Macaca mulatta ATP5F1A (ATP synthase subunit alpha) [A0A1D5QD91]

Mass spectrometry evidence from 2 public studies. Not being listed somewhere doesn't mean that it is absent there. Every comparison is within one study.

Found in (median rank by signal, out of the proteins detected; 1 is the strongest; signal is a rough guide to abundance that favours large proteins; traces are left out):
• heart [no. 8 of 3300 (1 study)]
• kidney [no. 12 of 5900 (1 study)]
• hypothalamus [no. 17 of 6100 (1 study)]
• superior temporal gyrus [no. 17 of 6000 (1 study)]
• frontal pole [no. 19 of 6000 (1 study)]
• hippocampus [no. 19 of 5800 (1 study)]
• duodenum [no. 28 of 5900 (1 study)]
• supramarginal gyrus [no. 30 of 6200 (1 study)]
• adrenal gland [no. 34 of 7100 (1 study)]
• liver [no. 30 of 4900 (1 study)]
• pituitary gland [no. 50 of 7200 (1 study)]
• pancreas [no. 44 of 5300 (1 study)]
• fallopian tube [no. 52 of 6400 (1 study)]
• stomach [no. 56 of 6600 (1 study)]
• cecum [no. 58 of 6500 (1 study)]
• thymus [no. 63 of 6800 (1 study)]
• dorsolateral prefrontal cortex [no. 27 of 1100 (1 study)]
• ileocecum [no. 60 of 5300 (1 study)]
• primary visual cortex [no. 29 of 1200 (1 study)]
• spleen [no. 70 of 6400 (1 study)]
• entorhinal cortex [no. 34 of 1300 (1 study)]
• thyroid gland [no. 71 of 5000 (1 study)]
• uterus [no. 76 of 4800 (1 study)]
• skin of back [no. 83 of 5300 (1 study)]
• facial skin [no. 76 of 3400 (1 study)]
• ovary [no. 87 of 4400 (1 study)]
• lung [no. 110 of 6200 (1 study)]
• skeletal muscle [no. 66 of 2000 (1 study)]
• femoral artery [no. 98 of 3500 (1 study)]
• carotid artery [no. 130 of 4500 (1 study)]
• aortic arch [no. 140 of 4800 (1 study)]
• femoral vein [no. 130 of 3300 (1 study)]